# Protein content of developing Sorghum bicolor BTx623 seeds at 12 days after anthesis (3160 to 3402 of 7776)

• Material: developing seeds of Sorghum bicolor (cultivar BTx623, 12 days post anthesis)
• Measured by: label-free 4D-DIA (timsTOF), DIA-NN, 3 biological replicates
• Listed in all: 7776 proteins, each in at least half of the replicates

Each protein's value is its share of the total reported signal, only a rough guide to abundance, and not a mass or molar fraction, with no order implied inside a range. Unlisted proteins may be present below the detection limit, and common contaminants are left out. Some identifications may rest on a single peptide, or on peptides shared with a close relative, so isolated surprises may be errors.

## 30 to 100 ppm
clpP (ATP-dependent Clp protease proteolytic subunit); COQ6 (Ubiquinone biosynthesis monooxygenase COQ6, mitochondrial); PHYB (Phytochrome B); rpl20 (Large ribosomal subunit protein bL20c); rps3 (Small ribosomal subunit protein uS3c); rps7-A (Small ribosomal subunit protein uS7cz/uS7cy); RS2Z39 (Arginine/serine-rich splicing factor RS2Z39); SORBI_3001G008200 (GCF C-terminal domain-containing protein); SORBI_3001G010800 (tRNA-binding domain-containing protein).
SORBI_3001G020000 (Cleavage and polyadenylation specificity factor subunit 2); SORBI_3001G029600 (Uncharacterized protein); SORBI_3001G038100 (Protein FLC EXPRESSOR); SORBI_3001G040600 (DNA gyrase subunit A, chloroplastic/mitochondrial); SORBI_3001G052700 (Vacuolar protein sorting-associated protein 35); SORBI_3001G061800 (AAA+ ATPase domain-containing protein); SORBI_3001G062600 (FAD-binding PCMH-type domain-containing protein); SORBI_3001G072000 (Succinate dehydrogenase [ubiquinone] flavoprotein subunit, mitochondrial); SORBI_3001G078800 (non-specific serine/threonine protein kinase).
SORBI_3001G080200 (Peroxidase); SORBI_3001G096300 (Deoxyhypusine synthase); SORBI_3001G128600 (Uncharacterized protein); SORBI_3001G162000 (Prefoldin subunit 4); SORBI_3001G163300 (RBR-type E3 ubiquitin transferase); SORBI_3001G188700 (Dolichyl-diphosphooligosaccharide--protein glycosyltransferase subunit 3); SORBI_3001G188900 (DUF952 domain-containing protein); SORBI_3001G205100 (Trafficking protein particle complex subunit 13); SORBI_3001G214900 (Pentacotripeptide-repeat region of PRORP domain-containing protein).
SORBI_3001G216701 (Uncharacterized protein); SORBI_3001G277000 (Peroxidase); SORBI_3001G287500 (J domain-containing protein); SORBI_3001G294000 (Uncharacterized protein); SORBI_3001G299700 (CCR4-Not complex component Not1 C-terminal domain-containing protein); SORBI_3001G310500 (Strictosidine synthase conserved region domain-containing protein); SORBI_3001G312900 (Major facilitator superfamily (MFS) profile domain-containing protein); SORBI_3001G322700 (5-oxoprolinase); SORBI_3001G333100 (RING-type E3 ubiquitin transferase).
SORBI_3001G335900 (Vacuolar protein sorting-associated protein 52 A); SORBI_3001G346300 (Pre-mRNA-processing factor 17); SORBI_3001G347500 (Uncharacterized protein); SORBI_3001G348900 (Carboxypeptidase); SORBI_3001G350700 (non-specific serine/threonine protein kinase); SORBI_3001G367700 (Haloacid dehalogenase-like hydrolase domain-containing protein 3); SORBI_3001G370300 (Pre-mRNA processing factor 4 (PRP4)-like domain-containing protein); SORBI_3001G383300 (ABC transporter B family member 25, mitochondrial); SORBI_3001G390900 (Glucose-6-phosphate 1-dehydrogenase).
SORBI_3001G396100 (Uncharacterized protein); SORBI_3001G410000 (Arogenate dehydratase); SORBI_3001G411300 (Large ribosomal subunit protein uL10c); SORBI_3001G417800 (Arf-GAP domain-containing protein); SORBI_3001G424300 (Uncharacterized protein); SORBI_3001G424800 (Myosin heavy chain-related); SORBI_3001G429100 (Eukaryotic translation initiation factor NCBP); SORBI_3001G429800 (J domain-containing protein); SORBI_3001G441000 (Endoplasmic reticulum transmembrane protein).
SORBI_3001G445200 (Uncharacterized protein); SORBI_3001G454000 (Heat shock 70 kDa protein 8); SORBI_3001G461000 (Uncharacterized protein); SORBI_3001G461700 (methionine--tRNA ligase); SORBI_3001G507200 (CYRIA/CYRIB Rac1 binding domain-containing protein); SORBI_3001G508900 (60S ribosomal protein L21); SORBI_3001G516100 (non-specific serine/threonine protein kinase); SORBI_3001G529600 (1,3-beta-glucan synthase); SORBI_3001G531900 (F-box domain-containing protein).
SORBI_3002G002100 (Uncharacterized protein); SORBI_3002G030500 (Reticulon-like protein); SORBI_3002G047000 (YTH domain-containing family protein); SORBI_3002G051700 (BI1-like protein); SORBI_3002G073900 (Late embryogenesis abundant protein LEA-2 subgroup domain-containing protein); SORBI_3002G082600 (Protein LURP-one-related 15); SORBI_3002G084800 (Uncharacterized protein); SORBI_3002G089600 (Knottins-like domain-containing protein); SORBI_3002G110500 (Nucleoporin Nup54 alpha-helical domain-containing protein).
SORBI_3002G117200 (Potassium channel tetramerisation-type BTB domain-containing protein); SORBI_3002G133900 (NADP-dependent oxidoreductase domain-containing protein); SORBI_3002G176200 (Sulfite exporter TauE/SafE family protein); SORBI_3002G186300 (non-specific serine/threonine protein kinase); SORBI_3002G194700 (alpha,alpha-trehalose-phosphate synthase (UDP-forming)); SORBI_3002G219900 (Uncharacterized protein); SORBI_3002G226900 (Enoyl reductase (ER) domain-containing protein); SORBI_3002G237000 (FAS1 domain-containing protein); SORBI_3002G256700 (Uncharacterized protein).
SORBI_3002G264400 (hydroxyacylglutathione hydrolase); SORBI_3002G300700 (Peptidyl-prolyl cis-trans isomerase); SORBI_3002G302300 (Cysteine proteinase); SORBI_3002G313100 (non-specific serine/threonine protein kinase); SORBI_3002G314800 (L-ascorbate oxidase); SORBI_3002G345700 (Insulin degrading enzyme); SORBI_3002G396000 (Pre-mRNA-splicing factor SYF1); SORBI_3002G398800 (BSD domain-containing protein); SORBI_3002G408200 (Exocyst complex component Sec8).
SORBI_3002G412200 (Uncharacterized protein); SORBI_3002G420600 (apyrase); SORBI_3002G422100 (Nuclear pore complex protein NUP214); SORBI_3003G017400 (Phosphoacetylglucosamine mutase); SORBI_3003G042400 (Uncharacterized protein); SORBI_3003G049000 (C3H1-type domain-containing protein); SORBI_3003G050700 (RNA helicase); SORBI_3003G054200 (Thioredoxin domain-containing protein); SORBI_3003G075200 (Mitochondrial glycoprotein).
SORBI_3003G107400 (EXPERA domain-containing protein); SORBI_3003G151200 (WD40 repeat-containing protein SMU1); SORBI_3003G153500 (Alpha-L-fucosidase 2); SORBI_3003G166500 (NAD(P)-binding domain-containing protein); SORBI_3003G187100 (Glutathione S-transferase); SORBI_3003G196600 (Uncharacterized protein); SORBI_3003G197200 (Fe2OG dioxygenase domain-containing protein); SORBI_3003G220200 (Protein kinase domain-containing protein); SORBI_3003G222900 (AAA+ ATPase domain-containing protein).
SORBI_3003G239800 (Proteasome assembly chaperone 4); SORBI_3003G240100 (Uncharacterized protein); SORBI_3003G242200 (protein-serine/threonine phosphatase); SORBI_3003G270600 (MHD domain-containing protein); SORBI_3003G277500 (Methyltransferase domain-containing protein); SORBI_3003G283400 (GDSL esterase/lipase); SORBI_3003G287900 (phenylalanine--tRNA ligase); SORBI_3003G310600 (Mitochondrial glycoprotein); SORBI_3003G334700 (Protein MOR1).
SORBI_3003G367800 (BolA-like protein); SORBI_3003G376000 (Amino acid transporter transmembrane domain-containing protein); SORBI_3003G381900 (2-C-methyl-D-erythritol 4-phosphate cytidylyltransferase, chloroplastic); SORBI_3003G391600 (4-coumarate--CoA ligase); SORBI_3003G408800 (DEK-C domain-containing protein); SORBI_3003G412300 (Coiled-coil domain-containing protein SCD2); SORBI_3003G413000 (non-specific serine/threonine protein kinase); SORBI_3003G438200 (Longin domain-containing protein); SORBI_3003G439100 (Mitochondrial carrier protein).
SORBI_3004G001500 (HECT-type E3 ubiquitin transferase); SORBI_3004G013000 (DUF3456 domain-containing protein); SORBI_3004G021000 (Protein kinase domain-containing protein); SORBI_3004G036700 (Protein arginine N-methyltransferase); SORBI_3004G060900 (Protein kinase domain-containing protein); SORBI_3004G079000 (Alpha-L-arabinofuranosidase B arabinose-binding domain-containing protein); SORBI_3004G092400 (Protein CLP1 homolog); SORBI_3004G118200 (Reticulon-like protein); SORBI_3004G127700 (Uncharacterized protein).
SORBI_3004G141200 (Cytochrome P450 73A33); SORBI_3004G142500 (SMP domain-containing protein); SORBI_3004G153200 (UBA domain-containing protein); SORBI_3004G175500 (L-ascorbate peroxidase); SORBI_3004G178200 (SUI1 domain-containing protein); SORBI_3004G222600 (Lunapark zinc ribbon domain-containing protein); SORBI_3004G224600 (SET domain-containing protein); SORBI_3004G231600 (Amidase domain-containing protein); SORBI_3004G247500 (EF-hand domain-containing protein).
SORBI_3004G248800 (Uncharacterized protein); SORBI_3004G251200 (methionine--tRNA ligase); SORBI_3004G256000 (SAM-dependent MTase RsmB/NOP-type domain-containing protein); SORBI_3004G263900 (Uncharacterized protein); SORBI_3004G297400 (Enoyl-CoA hydratase); SORBI_3004G302800 (MSP domain-containing protein); SORBI_3004G309900 (THO complex subunit 5B); SORBI_3004G315500 (AAA+ ATPase domain-containing protein); SORBI_3004G321000 (SHSP domain-containing protein).
SORBI_3004G329000 (Carboxypeptidase); SORBI_3004G345700 (Rab-GAP TBC domain-containing protein); SORBI_3004G350700 (Acyl-CoA-binding domain-containing protein); SORBI_3005G017200 (Ethanolamine-phosphate cytidylyltransferase); SORBI_3005G033100 (Long-chain-fatty-acid--CoA ligase); SORBI_3005G048700 (3-beta hydroxysteroid dehydrogenase/isomerase domain-containing protein); SORBI_3005G059500 (Protein TPLATE); SORBI_3005G075000 (Bifunctional inhibitor/plant lipid transfer protein/seed storage helical domain-containing protein); SORBI_3005G078500 (Bifunctional inhibitor/plant lipid transfer protein/seed storage helical domain-containing protein).
SORBI_3005G082200 (ACT domain-containing protein); SORBI_3005G141500 (Secreted protein); SORBI_3005G144201 (GOST seven transmembrane domain-containing protein); SORBI_3006G002100 (Phosphoglycerate mutase-like protein); SORBI_3006G041000 (Enoyl reductase (ER) domain-containing protein); SORBI_3006G050600 (DUF7733 domain-containing protein); SORBI_3006G053100 (Metal-nicotianamine transporter YSL6); SORBI_3006G058300 (U5 small nuclear ribonucleoprotein TSSC4); SORBI_3006G067500 (Calcineurin-like phosphoesterase domain-containing protein).
SORBI_3006G102900 (DUF4057 domain-containing protein); SORBI_3006G115100 (Uncharacterized protein); SORBI_3006G120900 (Isopropylmalate dehydrogenase-like domain-containing protein); SORBI_3006G137700 (Gamma-tubulin complex component); SORBI_3006G148100 (Uncharacterized protein); SORBI_3006G155100 (Armadillo-like repeats domain-containing protein); SORBI_3006G172700 (Bifunctional inhibitor/plant lipid transfer protein/seed storage helical domain-containing protein); SORBI_3006G195500 (DNA replication ATP-dependent helicase/nuclease); SORBI_3006G213100 (UDP-N-acetylglucosamine pyrophosphorylase).
SORBI_3006G215000 (Protein argonaute 2); SORBI_3006G222400 (RRM domain-containing protein); SORBI_3006G254500 (DUF4005 domain-containing protein); SORBI_3006G275200 (CHCH domain-containing protein); SORBI_3007G010200 (Uncharacterized protein); SORBI_3007G010900 (AB hydrolase-1 domain-containing protein); SORBI_3007G063300 (NAD-dependent epimerase/dehydratase domain-containing protein); SORBI_3007G077400 (Enoyl-[acyl-carrier-protein] reductase, mitochondrial); SORBI_3007G088200 (glycerol-1-phosphatase).
SORBI_3007G134000 (14-3-3 domain-containing protein); SORBI_3007G178500 (Cytochrome P450); SORBI_3007G203700 (Association with the SNF1 complex (ASC) domain-containing protein); SORBI_3007G209800 (Ketoreductase domain-containing protein); SORBI_3008G021300 (FHA domain-containing protein); SORBI_3008G054000 (Poly A polymerase head domain-containing protein); SORBI_3008G073700 (Carboxypeptidase); SORBI_3008G093000 (ABC transporter domain-containing protein); SORBI_3008G104200 (CN hydrolase domain-containing protein).
SORBI_3008G112800 (Uncharacterized protein); SORBI_3008G118600 (Riboflavin synthase); SORBI_3008G130100 (non-specific serine/threonine protein kinase); SORBI_3008G137600 (RRM domain-containing protein); SORBI_3008G157200 (H(+)-exporting diphosphatase); SORBI_3008G160700 (Methylcrotonoyl-CoA carboxylase subunit alpha, mitochondrial); SORBI_3008G173900 (Serine/threonine-protein phosphatase); SORBI_3008G181600 (Thaumatin-like protein); SORBI_3009G029500 (Metal tolerance protein 1-like).
SORBI_3009G032100 (PII protein); SORBI_3009G047200 (Protein kinase domain-containing protein); SORBI_3009G063200 (DNA/RNA-binding protein Alba-like domain-containing protein); SORBI_3009G063800 (Uncharacterized protein); SORBI_3009G063900 (Uncharacterized protein); SORBI_3009G066100 (Glycosyltransferase); SORBI_3009G100800 (Ataxin-2 C-terminal domain-containing protein); SORBI_3009G101200 (Uncharacterized protein); SORBI_3009G111600 (DUF538 family protein).
SORBI_3009G118400 (RRM domain-containing protein); SORBI_3009G166100 (PWWP domain-containing protein); SORBI_3009G171000 (Exocyst subunit Exo70 family protein); SORBI_3009G201800 (Nuclear pore complex protein NUP35); SORBI_3009G213100 (beta-galactosidase); SORBI_3009G230700 (Myb/SANT-like DNA-binding domain-containing protein); SORBI_3009G231400 (J domain-containing protein); SORBI_3009G237000 (PDZ domain-containing protein); SORBI_3009G248300 (AAA+ ATPase domain-containing protein).
SORBI_3009G253400 (Hyaluronan/mRNA-binding protein domain-containing protein); SORBI_3009G254000 (non-specific serine/threonine protein kinase); SORBI_3010G015200 (Uncharacterized protein); SORBI_3010G021100 (Peptidyl-prolyl cis-trans isomerase); SORBI_3010G077100 (Aminoalcoholphosphotransferase); SORBI_3010G079800 (Glabrous enhancer-binding protein-like DBD domain-containing protein); SORBI_3010G099100 (CREG-like beta-barrel domain-containing protein); SORBI_3010G100800 (Alpha-mannosidase); SORBI_3010G101000 (Peptide-methionine (R)-S-oxide reductase).
SORBI_3010G136200 (SLH domain-containing protein); SORBI_3010G167900 (Poly(A) polymerase); SORBI_3010G183800 (RNA helicase); SORBI_3010G193800 (C3H1-type domain-containing protein); SORBI_3010G201700 (Secondary thiamine-phosphate synthase enzyme); SORBI_3010G233000 (Zinc finger CCCH domain-containing protein 13); SORBI_3010G249200 (Uncharacterized protein); SORBI_3010G269100 (FYVE-type domain-containing protein); ycf4 (Photosystem I assembly protein Ycf4).